Pseudomonas aeruginosa Putative membrane protein (PA14_42670) [A0A0H2Z958]

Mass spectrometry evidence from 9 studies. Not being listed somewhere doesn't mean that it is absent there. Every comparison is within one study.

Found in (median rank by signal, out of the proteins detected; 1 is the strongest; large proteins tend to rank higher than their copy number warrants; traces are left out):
pellicle biofilm [rank 360 of 1800 (1 study)]
cultured cells [rank 910 of 2500 (8 studies, middle half 750 to 1000)]

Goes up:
Pseudomonas aeruginosa UCBPP-PA14 cells in MOPS minimal medium; nutrient-replete growth vs 48 h nitrogen starvation: 1.8× (n=4)

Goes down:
Pseudomonas aeruginosa PA14 liquid cultures; 6 h vs 1 h of growth: 1.5× (n=4)
Pseudomonas aeruginosa PA14 liquid cultures; 10 h vs 1 h of growth: 1.5× (n=4)